## NCU09143 (ATP synthase F(0) complex subunit e, mitochondrial), Neurospora crassa

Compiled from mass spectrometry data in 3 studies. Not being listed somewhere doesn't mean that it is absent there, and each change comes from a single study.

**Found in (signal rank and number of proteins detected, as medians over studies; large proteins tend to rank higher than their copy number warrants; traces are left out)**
  cultured cells [rank 1200 of 3200 (2 studies)]
  conidia [rank 1700 of 3600 (1 study)]
  mycelium [rank 1800 of 3600 (1 study)]